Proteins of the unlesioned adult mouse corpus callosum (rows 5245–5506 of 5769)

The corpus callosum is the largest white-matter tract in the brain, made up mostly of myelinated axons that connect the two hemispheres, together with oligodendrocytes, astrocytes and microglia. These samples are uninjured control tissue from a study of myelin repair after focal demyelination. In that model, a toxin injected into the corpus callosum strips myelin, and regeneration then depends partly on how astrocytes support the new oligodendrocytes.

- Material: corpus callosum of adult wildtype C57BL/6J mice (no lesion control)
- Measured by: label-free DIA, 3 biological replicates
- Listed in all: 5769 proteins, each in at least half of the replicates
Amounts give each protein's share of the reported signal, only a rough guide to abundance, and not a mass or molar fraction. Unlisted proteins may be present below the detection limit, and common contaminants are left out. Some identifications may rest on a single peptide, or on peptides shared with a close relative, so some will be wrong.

| rank | gene | protein name | amount (ppm) | seen in |
| --- | --- | --- | --- | --- |
| 5245 | Sh2d3c | SH2 domain-containing protein 3C | 0.54 | 3/3 |
| 5246 | Thoc1 | THO complex subunit 1 | 0.54 | 3/3 |
| 5247 | Mrps10 | Small ribosomal subunit protein uS10m | 0.54 | 3/3 |
| 5248 | Pja2 | E3 ubiquitin-protein ligase Praja-2 | 0.53 | 3/3 |
| 5249 | Dhx32 | Putative pre-mRNA-splicing factor ATP-dependent RNA helicase DHX32 | 0.53 | 3/3 |
| 5250 | Abtb3 | Ankyrin repeat- and BTB/POZ domain-containing protein 3 | 0.53 | 3/3 |
| 5251 | Gdap2 | Ganglioside-induced differentiation-associated protein 2 | 0.53 | 3/3 |
| 5252 | Mib2 | E3 ubiquitin-protein ligase MIB2 | 0.53 | 3/3 |
| 5253 | Tbc1d25 | TBC1 domain family member 25 | 0.53 | 3/3 |
| 5254 | Ppfia1 | Ppfia1 protein | 0.53 | 3/3 |
| 5255 | F13a1 | Coagulation factor XIII A chain | 0.53 | 3/3 |
| 5256 | Dbh | Dopamine beta-hydroxylase | 0.52 | 3/3 |
| 5257 | Entpd3 | Ectonucleoside triphosphate diphosphohydrolase 3 | 0.52 | 3/3 |
| 5258 | Ipo8 | Importin-8 | 0.52 | 3/3 |
| 5259 | Timm10b | Mitochondrial import inner membrane translocase subunit Tim10 B | 0.52 | 2/3 |
| 5260 | Abhd5 | 1-acylglycerol-3-phosphate O-acyltransferase ABHD5 | 0.52 | 3/3 |
| 5261 | Krtcap2 | Dolichyl-diphosphooligosaccharide--protein glycosyltransferase subunit KCP2 | 0.52 | 3/3 |
| 5262 | Fdft1 | Squalene synthase | 0.52 | 3/3 |
| 5263 | Lonp2 | Lon protease homolog 2, peroxisomal | 0.52 | 3/3 |
| 5264 | Impdh1 | Inosine-5'-monophosphate dehydrogenase 1 | 0.52 | 3/3 |
| 5265 | Znf385a | Zinc finger protein 385A | 0.52 | 3/3 |
| 5266 | Nat10 | RNA cytidine acetyltransferase | 0.51 | 3/3 |
| 5267 | Amz2 | Archaemetzincin-2 | 0.51 | 3/3 |
| 5268 | Fars2 | Phenylalanine--tRNA ligase, mitochondrial | 0.51 | 3/3 |
| 5269 | Mrpl57 | Large ribosomal subunit protein mL63 | 0.51 | 3/3 |
| 5270 | Lias | Lipoyl synthase, mitochondrial | 0.51 | 3/3 |
| 5271 | Adarb1 | Double-stranded RNA-specific editase 1 | 0.51 | 3/3 |
| 5272 | Mpeg1 | Macrophage-expressed gene 1 protein | 0.51 | 3/3 |
| 5273 | Nipal3 | NIPA-like protein 3 | 0.5 | 3/3 |
| 5274 | Kcnd1 | A-type voltage-gated potassium channel KCND1 | 0.5 | 3/3 |
| 5275 | Eefsec | Selenocysteine-specific elongation factor | 0.5 | 3/3 |
| 5276 | Emc10 | ER membrane protein complex subunit 10 | 0.5 | 3/3 |
| 5277 | Slc39a14 | Metal cation symporter ZIP14 | 0.5 | 3/3 |
| 5278 | Ophn1 | Oligophrenin-1 | 0.5 | 3/3 |
| 5279 | Sepsecs | O-phosphoseryl-tRNA(Sec) selenium transferase | 0.5 | 3/3 |
| 5280 | Nyap1 | Neuronal tyrosine-phosphorylated phosphoinositide-3-kinase adapter 1 | 0.49 | 3/3 |
| 5281 | Smim1 | Small integral membrane protein 1 | 0.49 | 3/3 |
| 5282 | Stau2 | Double-stranded RNA-binding protein Staufen homolog 2 | 0.49 | 3/3 |
| 5283 | Phyh | Phytanoyl-CoA dioxygenase, peroxisomal | 0.49 | 3/3 |
| 5284 | Abca9 | ATP-binding cassette sub-family A member 9 | 0.49 | 3/3 |
| 5285 | Trpv4 | Transient receptor potential cation channel subfamily V member 4 | 0.49 | 2/3 |
| 5286 | Otulinl | Inactive ubiquitin thioesterase OTULINL | 0.49 | 2/3 |
| 5287 | Cyp2d11 | Cytochrome P450 2D11 | 0.48 | 3/3 |
| 5288 | Zdhhc21 | Palmitoyltransferase ZDHHC21 | 0.48 | 3/3 |
| 5289 | Mtfmt | Methionyl-tRNA formyltransferase, mitochondrial | 0.48 | 3/3 |
| 5290 | Q9CPS8 | Small membrane A-kinase anchor protein | 0.48 | 3/3 |
| 5291 | Crabp1 | Cellular retinoic acid-binding protein 1 | 0.47 | 2/3 |
| 5292 | Lsm14a | Protein LSM14 homolog A | 0.47 | 3/3 |
| 5293 | Hgsnat | Heparan-alpha-glucosaminide N-acetyltransferase | 0.47 | 3/3 |
| 5294 | Acad11 | Acyl-CoA dehydrogenase family member 11 | 0.47 | 3/3 |
| 5295 | Alg3 | Dol-P-Man:Man(5)GlcNAc(2)-PP-Dol alpha-1,3-mannosyltransferase | 0.47 | 3/3 |
| 5296 | Lrrc14 | Leucine-rich repeat-containing protein 14 | 0.47 | 3/3 |
| 5297 | Limk1 | LIM domain kinase 1 | 0.47 | 3/3 |
| 5298 | Rragb | Ras-related GTP-binding protein B | 0.46 | 3/3 |
| 5299 | Ptprc | Receptor-type tyrosine-protein phosphatase C | 0.46 | 2/3 |
| 5300 | Tnfaip8l2 | Tumor necrosis factor alpha-induced protein 8-like protein 2 | 0.46 | 3/3 |
| 5301 | Trmt10c | tRNA methyltransferase 10 homolog C | 0.46 | 3/3 |
| 5302 | Ndfip2 | NEDD4 family-interacting protein 2 | 0.46 | 3/3 |
| 5303 | Dusp12 | Dual specificity protein phosphatase 12 | 0.46 | 3/3 |
| 5304 | Atg4c | Cysteine protease ATG4C | 0.46 | 3/3 |
| 5305 | Cyp20a1 | Cytochrome P450 20A1 | 0.46 | 2/3 |
| 5306 | Tmem41b | Transmembrane protein 41B | 0.46 | 3/3 |
| 5307 | Gla | Alpha-galactosidase A | 0.45 | 3/3 |
| 5308 | Rnf115 | E3 ubiquitin-protein ligase RNF115 | 0.45 | 3/3 |
| 5309 | Ntaq1 | Protein N-terminal glutamine amidohydrolase | 0.45 | 3/3 |
| 5310 | Golm2 | Protein GOLM2 | 0.45 | 3/3 |
| 5311 | Rnf121 | E3 ubiquitin ligase Rnf121 | 0.45 | 2/3 |
| 5312 | Mt1 | Metallothionein-1 | 0.45 | 3/3 |
| 5313 | Nelfcd | Negative elongation factor D | 0.45 | 3/3 |
| 5314 | Rock1 | Rho-associated protein kinase 1 | 0.45 | 3/3 |
| 5315 | Rftn1 | Raftlin | 0.45 | 3/3 |
| 5316 | Fv4 | MLV-related proviral Env polyprotein | 0.45 | 3/3 |
| 5317 | Tcof1 | Treacle protein | 0.44 | 3/3 |
| 5318 | Slc16a3 | Monocarboxylate transporter 4 | 0.44 | 3/3 |
| 5319 | Ptpn6 | Tyrosine-protein phosphatase non-receptor type 6 | 0.44 | 3/3 |
| 5320 | Nosip | Nitric oxide synthase-interacting protein | 0.44 | 3/3 |
| 5321 | Mib1 | E3 ubiquitin-protein ligase MIB1 | 0.44 | 3/3 |
| 5322 | Aldh16a1 | Aldehyde dehydrogenase family 16 member A1 | 0.44 | 3/3 |
| 5323 | Lgals3 | Galectin-3 | 0.44 | 3/3 |
| 5324 | Ints5 | Integrator complex subunit 5 | 0.43 | 3/3 |
| 5325 | Wipi1 | WD repeat domain phosphoinositide-interacting protein 1 | 0.43 | 3/3 |
| 5326 | Phospho2 | Pyridoxal phosphate phosphatase PHOSPHO2 | 0.43 | 3/3 |
| 5327 | Nucks1 | Nuclear ubiquitous casein and cyclin-dependent kinase substrate 1 | 0.43 | 3/3 |
| 5328 | Gsta3 | Glutathione S-transferase A3 | 0.43 | 3/3 |
| 5329 | Creld2 | Protein disulfide isomerase Creld2 | 0.43 | 3/3 |
| 5330 | Sf3b5 | Splicing factor 3B subunit 5 | 0.43 | 3/3 |
| 5331 | Ints14 | Integrator complex subunit 14 | 0.43 | 3/3 |
| 5332 | Mcur1 | Mitochondrial calcium uniporter regulator 1 | 0.43 | 3/3 |
| 5333 | Btbd9 | BTB/POZ domain-containing protein 9 | 0.42 | 3/3 |
| 5334 | Tbc1d1 | TBC1 domain family member 1 | 0.42 | 3/3 |
| 5335 | Panx1 | Pannexin-1 | 0.42 | 3/3 |
| 5336 | Dync2i2 | Cytoplasmic dynein 2 intermediate chain 2 | 0.42 | 3/3 |
| 5337 | Cog2 | Conserved oligomeric Golgi complex subunit 2 | 0.42 | 3/3 |
| 5338 | Hemk2 | Methyltransferase HEMK2 | 0.42 | 3/3 |
| 5339 | Casp6 | Caspase-6 | 0.42 | 3/3 |
| 5340 | Nudt17 | m7GpppN-mRNA hydrolase NUDT17 | 0.42 | 3/3 |
| 5341 | Fitm2 | Acyl-coenzyme A diphosphatase FITM2 | 0.42 | 3/3 |
| 5342 | Dnlz | DNL-type zinc finger protein | 0.42 | 3/3 |
| 5343 | Zc3h18 | Zinc finger CCCH domain-containing protein 18 | 0.42 | 3/3 |
| 5344 | Ddx50 | ATP-dependent RNA helicase DDX50 | 0.41 | 3/3 |
| 5345 | Pnkp | Bifunctional polynucleotide phosphatase/kinase | 0.41 | 3/3 |
| 5346 | Egln1 | Egl nine homolog 1 | 0.41 | 3/3 |
| 5347 | Usp30 | Ubiquitin carboxyl-terminal hydrolase 30 | 0.41 | 3/3 |
| 5348 | Cd109 | CD109 antigen | 0.41 | 2/3 |
| 5349 | Chrm3 | Muscarinic acetylcholine receptor M3 | 0.41 | 2/3 |
| 5350 | Cand2 | Cullin-associated NEDD8-dissociated protein 2 | 0.41 | 3/3 |
| 5351 | Gas2l1 | GAS2-like protein 1 | 0.41 | 3/3 |
| 5352 | Ctu1 | Cytoplasmic tRNA 2-thiolation protein 1 | 0.41 | 3/3 |
| 5353 | Nkiras2 | NF-kappa-B inhibitor-interacting Ras-like protein 2 | 0.41 | 3/3 |
| 5354 | Nol6 | Nucleolar protein 6 | 0.41 | 3/3 |
| 5355 | Cbln2 | Cerebellin-2 | 0.41 | 3/3 |
| 5356 | Btaf1 | B-TFIID TATA-box-binding protein-associated factor 1 | 0.4 | 3/3 |
| 5357 | Efhd1 | EF-hand domain-containing protein D1 | 0.4 | 3/3 |
| 5358 | Serpinb8 | Serpin B8 | 0.4 | 3/3 |
| 5359 | Dusp19 | Dual specificity protein phosphatase 19 | 0.4 | 3/3 |
| 5360 | Wnk3 | Serine/threonine-protein kinase WNK3 | 0.4 | 2/3 |
| 5361 | Syvn1 | E3 ubiquitin-protein ligase synoviolin | 0.4 | 3/3 |
| 5362 | Rnf2 | E3 ubiquitin-protein ligase RING2 | 0.39 | 3/3 |
| 5363 | Ddx25 | ATP-dependent RNA helicase DDX25 | 0.39 | 3/3 |
| 5364 | Gabarap | Gamma-aminobutyric acid receptor-associated protein | 0.39 | 3/3 |
| 5365 | Pex3 | Peroxisomal biogenesis factor 3 | 0.39 | 2/3 |
| 5366 | Vav3 | Guanine nucleotide exchange factor VAV3 | 0.39 | 3/3 |
| 5367 | Ccdc9 | Coiled-coil domain-containing protein 9 | 0.39 | 3/3 |
| 5368 | Zdhhc20 | Palmitoyltransferase ZDHHC20 | 0.38 | 3/3 |
| 5369 | Ctdspl/Ctdsp1 | CTD small phosphatase-like protein | 0.38 | 3/3 |
| 5370 | Lgi4 | Leucine-rich repeat LGI family member 4 | 0.38 | 3/3 |
| 5371 | mt-Co3 | Cytochrome c oxidase subunit 3 | 0.38 | 3/3 |
| 5372 | Slc35g2 | Solute carrier family 35 member G2 | 0.38 | 3/3 |
| 5373 | Clcc1 | Chloride channel CLIC-like protein 1 | 0.38 | 3/3 |
| 5374 | Nup188 | Nucleoporin NUP188 | 0.38 | 3/3 |
| 5375 | Cda | Cytidine deaminase | 0.37 | 3/3 |
| 5376 | Nos1ap | Carboxyl-terminal PDZ ligand of neuronal nitric oxide synthase protein | 0.37 | 3/3 |
| 5377 | Ankle2 | Ankyrin repeat and LEM domain-containing protein 2 | 0.37 | 3/3 |
| 5378 | Rac2 | Ras-related C3 botulinum toxin substrate 2 | 0.37 | 3/3 |
| 5379 | Wwp1 | NEDD4-like E3 ubiquitin-protein ligase WWP1 | 0.37 | 3/3 |
| 5380 | Strip2 | Striatin-interacting proteins 2 | 0.37 | 3/3 |
| 5381 | Ankrd17 | Ankyrin repeat domain-containing protein 17 | 0.37 | 3/3 |
| 5382 | Mcf2l | Guanine nucleotide exchange factor DBS | 0.37 | 2/3 |
| 5383 | Lss | Lanosterol synthase | 0.37 | 3/3 |
| 5384 | Serpina3m | Serine protease inhibitor A3M | 0.37 | 3/3 |
| 5385 | Armcx2 | Armadillo repeat-containing X-linked protein 2 | 0.37 | 3/3 |
| 5386 | Rwdd2a | RWD domain-containing protein 2A | 0.37 | 2/3 |
| 5387 | Prpf40b | Pre-mRNA-processing factor 40 homolog B | 0.36 | 2/3 |
| 5388 | Arg1 | Arginase-1 | 0.36 | 2/3 |
| 5389 | Fzd3 | Frizzled-3 | 0.36 | 3/3 |
| 5390 | Unc45a | Protein unc-45 homolog A | 0.36 | 3/3 |
| 5391 | Ngly1 | Peptide-N(4)-(N-acetyl-beta-glucosaminyl)asparagine amidase | 0.36 | 3/3 |
| 5392 | Renbp | N-acylglucosamine 2-epimerase | 0.36 | 3/3 |
| 5393 | Tbc1d23 | TBC1 domain family member 23 | 0.36 | 2/3 |
| 5394 | Gramd4 | GRAM domain-containing protein 4 | 0.35 | 3/3 |
| 5395 | Ehhadh | Peroxisomal bifunctional enzyme | 0.35 | 3/3 |
| 5396 | Phip | PH-interacting protein | 0.35 | 3/3 |
| 5397 | Brat1 | Integrator complex assembly factor BRAT1 | 0.35 | 3/3 |
| 5398 | Slc4a2 | Anion exchange protein 2 | 0.35 | 2/3 |
| 5399 | Hcls1 | Hematopoietic lineage cell-specific protein | 0.34 | 3/3 |
| 5400 | Abca3 | Phospholipid-transporting ATPase ABCA3 | 0.34 | 3/3 |
| 5401 | Ppp1r8 | Nuclear inhibitor of protein phosphatase 1 | 0.34 | 3/3 |
| 5402 | Cck | Cholecystokinin | 0.34 | 3/3 |
| 5403 | Nhej1 | Non-homologous end-joining factor 1 | 0.34 | 3/3 |
| 5404 | Exosc2 | Exosome complex component RRP4 | 0.34 | 3/3 |
| 5405 | Mt2 | Metallothionein-2 | 0.34 | 3/3 |
| 5406 | Xrcc6 | X-ray repair cross-complementing protein 6 | 0.34 | 3/3 |
| 5407 | Kcnh7 | Voltage-gated inwardly rectifying potassium channel KCNH7 | 0.34 | 3/3 |
| 5408 | Ankhd1 | Ankyrin repeat and KH domain-containing 1 | 0.34 | 3/3 |
| 5409 | Mtif3 | Translation initiation factor IF-3, mitochondrial | 0.34 | 3/3 |
| 5410 | Ccdc149 | Coiled-coil domain-containing 149 | 0.34 | 2/3 |
| 5411 | Folr1 | Folate receptor alpha | 0.34 | 3/3 |
| 5412 | Bola3 | BolA-like protein 3 | 0.33 | 3/3 |
| 5413 | Ercc1 | DNA excision repair protein ERCC-1 | 0.33 | 3/3 |
| 5414 | Gpatch2 | G patch domain-containing protein 2 | 0.33 | 3/3 |
| 5415 | S100a6 | Protein S100-A6 | 0.33 | 3/3 |
| 5416 | Dpcd | Protein DPCD | 0.32 | 3/3 |
| 5417 | Psmg3 | Proteasome assembly chaperone 3 | 0.32 | 3/3 |
| 5418 | Nprl2 | GATOR1 complex protein NPRL2 | 0.32 | 3/3 |
| 5419 | Kcnmb4 | Calcium-activated potassium channel subunit beta-4 | 0.32 | 3/3 |
| 5420 | Cnot4 | CCR4-NOT transcription complex subunit 4 | 0.32 | 3/3 |
| 5421 | Cd14 | Monocyte differentiation antigen CD14 | 0.32 | 3/3 |
| 5422 | Scamp2 | Secretory carrier-associated membrane protein 2 | 0.32 | 3/3 |
| 5423 | Dennd5b | DENN domain-containing protein 5B | 0.32 | 3/3 |
| 5424 | Txndc15 | Thioredoxin domain-containing protein 15 | 0.31 | 3/3 |
| 5425 | Rell1 | RELT-like protein 1 | 0.31 | 3/3 |
| 5426 | Dnaaf5 | Dynein axonemal assembly factor 5 | 0.31 | 3/3 |
| 5427 | Map3k4 | Mitogen-activated protein kinase kinase kinase 4 | 0.31 | 3/3 |
| 5428 | Dcp1a | mRNA-decapping enzyme 1A | 0.31 | 3/3 |
| 5429 | Rnf150 | RING finger protein 150 | 0.31 | 3/3 |
| 5430 | Irak1 | Interleukin-1 receptor-associated kinase 1 | 0.3 | 3/3 |
| 5431 | Prelp | Prolargin | 0.3 | 3/3 |
| 5432 | Fchsd2 | F-BAR and double SH3 domains protein 2 | 0.3 | 3/3 |
| 5433 | Thoc6 | THO complex subunit 6 homolog | 0.3 | 3/3 |
| 5434 | Wdr81 | WD repeat-containing protein 81 | 0.3 | 3/3 |
| 5435 | Pcna | Proliferating cell nuclear antigen | 0.3 | 3/3 |
| 5436 | Syt13 | Synaptotagmin-13 | 0.3 | 3/3 |
| 5437 | Ppic | Peptidyl-prolyl cis-trans isomerase C | 0.3 | 2/3 |
| 5438 | Tmem229a | Transmembrane protein 229A | 0.3 | 3/3 |
| 5439 | Casd1 | N-acetylneuraminate (7)9-O-acetyltransferase | 0.3 | 3/3 |
| 5440 | Cfh | Complement factor H | 0.29 | 2/3 |
| 5441 | Dusp26 | Dual specificity protein phosphatase 26 | 0.29 | 3/3 |
| 5442 | Gemin5 | Gem-associated protein 5 | 0.29 | 3/3 |
| 5443 | Iws1 | Protein IWS1 homolog | 0.29 | 3/3 |
| 5444 | Znrf2 | E3 ubiquitin-protein ligase ZNRF2 | 0.28 | 3/3 |
| 5445 | Larp7 | La-related protein 7 | 0.28 | 3/3 |
| 5446 | Ubxn2b | UBX domain-containing protein 2B | 0.28 | 3/3 |
| 5447 | Pknox2 | Homeobox protein PKNOX2 | 0.28 | 3/3 |
| 5448 | Hspb8 | Heat shock protein beta-8 | 0.28 | 2/3 |
| 5449 | Rbm42 | RNA-binding protein 42 | 0.28 | 2/3 |
| 5450 | Cers6 | Ceramide synthase 6 | 0.28 | 2/3 |
| 5451 | Atp6v0e2 | V-type proton ATPase subunit e 2 | 0.28 | 2/3 |
| 5452 | Idua | Alpha-L-iduronidase | 0.28 | 3/3 |
| 5453 | Tmem175 | Endosomal/lysosomal proton channel TMEM175 | 0.28 | 3/3 |
| 5454 | Ccp110 | Centriolar coiled-coil protein of 110 kDa | 0.28 | 3/3 |
| 5455 | Rpl7l1 | Large ribosomal subunit protein uL30-like 1 | 0.28 | 3/3 |
| 5456 | Slc7a6 | Y+L amino acid transporter 2 | 0.28 | 3/3 |
| 5457 | Tmbim1 | Protein lifeguard 3 | 0.28 | 3/3 |
| 5458 | Rit1 | GTP-binding protein Rit1 | 0.28 | 3/3 |
| 5459 | Stk11ip | Serine/threonine-protein kinase 11-interacting protein | 0.28 | 3/3 |
| 5460 | Mycbp | c-Myc-binding protein | 0.27 | 2/3 |
| 5461 | Nabp2 | SOSS complex subunit B1 | 0.27 | 3/3 |
| 5462 | Cnst | Consortin | 0.27 | 3/3 |
| 5463 | Pla2g6 | 85/88 kDa calcium-independent phospholipase A2 | 0.27 | 3/3 |
| 5464 | Dennd5a | DENN domain-containing protein 5A | 0.27 | 3/3 |
| 5465 | Kcnh1 | Voltage-gated delayed rectifier potassium channel KCNH1 | 0.27 | 2/3 |
| 5466 | Ccdc8 | Coiled-coil domain-containing protein 8 homolog | 0.27 | 3/3 |
| 5467 | Dock11 | Dedicator of cytokinesis protein 11 | 0.26 | 3/3 |
| 5468 | Usp33 | Ubiquitin carboxyl-terminal hydrolase 33 | 0.26 | 3/3 |
| 5469 | Itgb5 | Integrin beta-5 | 0.26 | 3/3 |
| 5470 | Sike1 | Suppressor of IKBKE 1 | 0.26 | 3/3 |
| 5471 | Lrrc4 | Leucine-rich repeat-containing protein 4 | 0.26 | 3/3 |
| 5472 | Rcbtb1 | RCC1 and BTB domain-containing protein 1 | 0.26 | 3/3 |
| 5473 | Lpp | Lipoma-preferred partner homolog | 0.26 | 2/3 |
| 5474 | Ttc33 | Tetratricopeptide repeat protein 33 | 0.26 | 3/3 |
| 5475 | Nacc2 | Nucleus accumbens-associated protein 2 | 0.26 | 3/3 |
| 5476 | Lage3 | EKC/KEOPS complex subunit Lage3 | 0.26 | 3/3 |
| 5477 | Plekho2 | Pleckstrin homology domain-containing family O member 2 | 0.26 | 3/3 |
| 5478 | Gtpbp4 | GTP-binding protein 4 | 0.26 | 3/3 |
| 5479 | Slc10a4 | Sodium/bile acid cotransporter 4 | 0.25 | 3/3 |
| 5480 | Gosr1 | Golgi SNAP receptor complex member 1 | 0.25 | 3/3 |
| 5481 | Glipr2 | Golgi-associated plant pathogenesis-related protein 1 | 0.25 | 3/3 |
| 5482 | Upp1 | Uridine phosphorylase 1 | 0.25 | 3/3 |
| 5483 | Slc18a3 | Vesicular acetylcholine transporter | 0.25 | 3/3 |
| 5484 | Znf365 | Protein ZNF365 | 0.25 | 3/3 |
| 5485 | Ppef2 | Serine/threonine-protein phosphatase with EF-hands 2 | 0.25 | 2/3 |
| 5486 | Tbc1d19 | TBC1 domain family, member 19 | 0.25 | 3/3 |
| 5487 | Higd2a | HIG1 domain family member 2A | 0.25 | 3/3 |
| 5488 | Stk4 | Serine/threonine-protein kinase 4 | 0.25 | 3/3 |
| 5489 | Chrm2 | Muscarinic acetylcholine receptor M2 | 0.24 | 2/3 |
| 5490 | Mettl1 | tRNA (guanine-N(7)-)-methyltransferase | 0.24 | 3/3 |
| 5491 | Mttp | Microsomal triglyceride transfer protein large subunit | 0.24 | 3/3 |
| 5492 | Lrrc24 | Leucine-rich repeat-containing protein 24 | 0.24 | 3/3 |
| 5493 | Slc14a1 | Urea transporter 1 | 0.24 | 3/3 |
| 5494 | Npdc1 | Neural proliferation differentiation and control protein 1 | 0.24 | 3/3 |
| 5495 | Med14 | Mediator of RNA polymerase II transcription subunit 14 | 0.24 | 3/3 |
| 5496 | Polr2d | DNA-directed RNA polymerase II subunit RPB4 | 0.24 | 3/3 |
| 5497 | Aig1 | Androgen-induced gene 1 protein | 0.24 | 3/3 |
| 5498 | Zfand1 | AN1-type zinc finger protein 1 | 0.24 | 3/3 |
| 5499 | Pald1 | Paladin | 0.24 | 3/3 |
| 5500 | Ppfibp1 | Liprin-beta-1 | 0.24 | 3/3 |
| 5501 | Ints9 | Integrator complex subunit 9 | 0.24 | 3/3 |
| 5502 | Rdh12 | Retinol dehydrogenase 12 | 0.23 | 3/3 |
| 5503 | Prpf38a | Pre-mRNA-splicing factor 38A | 0.23 | 3/3 |
| 5504 | Abcc1 | Multidrug resistance-associated protein 1 | 0.23 | 3/3 |
| 5505 | Ttc3 | E3 ubiquitin-protein ligase TTC3 | 0.23 | 3/3 |
| 5506 | Cachd1 | VWFA and cache domain-containing protein 1 | 0.23 | 3/3 |